# Bacillus subtilis Uncharacterized oxidoreductase YxbG (yxbG) [P46331]

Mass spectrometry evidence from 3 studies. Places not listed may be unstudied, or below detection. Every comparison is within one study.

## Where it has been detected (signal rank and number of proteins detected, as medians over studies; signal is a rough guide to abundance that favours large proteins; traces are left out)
pellicle biofilm  rank 1600 of 2500 (1 study)

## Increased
3% ethanol (60 min) vs untreated, in Bacillus subtilis PY79 wild-type cells: quantified only in WT ethanol (n=3)
3% ethanol (60 min) vs untreated, in rsbRA/rsbS stop-codon strain, in Bacillus subtilis PY79 cells with stop codons in rsbRA and rsbS and deletion of other stressosome components: quantified only in Stop ethanol (n=3)
15 min at 54 °C vs before heat shock, wild type, in Bacillus subtilis cultures grown in LB medium at 37 °C: 7.2-fold (n=3)
30 min at 54 °C vs before heat shock, wild type, in Bacillus subtilis cultures grown in LB medium at 37 °C: 7.5-fold (n=3)
60 min at 54 °C vs before heat shock, wild type, in Bacillus subtilis cultures grown in LB medium at 37 °C: 6.3-fold (n=3)
60 min at 54 °C vs before heat shock, ymcA deletion, in Bacillus subtilis cultures grown in LB medium at 37 °C: 3.4-fold (n=3)

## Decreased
20 h vs 8 h of biofilm growth, in pellicle biofilm of Bacillus subtilis NCIB 3610: 6.6-fold (n=3)
32 h vs 8 h of biofilm growth, in pellicle biofilm of Bacillus subtilis NCIB 3610: 7-fold (n=3)